# rplN Large ribosomal subunit protein uL14 in Akkermansia muciniphila [B2UMS9]

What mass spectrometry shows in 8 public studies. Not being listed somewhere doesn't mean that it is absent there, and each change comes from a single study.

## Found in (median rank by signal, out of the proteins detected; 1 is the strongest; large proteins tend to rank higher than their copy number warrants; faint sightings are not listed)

- cultured cells | no. 140 of 1400 (6 studies, 31 to 180)
- feces (Mus musculus with Bacteroides caecimuris with Akkermansia muciniphila) | no. 610 of 3900 (1 study)

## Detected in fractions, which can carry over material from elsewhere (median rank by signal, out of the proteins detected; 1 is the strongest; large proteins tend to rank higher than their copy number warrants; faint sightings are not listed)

- cultured cells, extracellular vesicles | no. 92 of 1400 (2 studies, 39 to 140)
- cultured cells, EV-free supernatant | no. 240 of 1000 (1 study)

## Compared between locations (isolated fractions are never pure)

- secreted fractions of Akkermansia muciniphila culture medium | extracellular vesicles vs EV-free supernatant | 2.6× higher (n=3)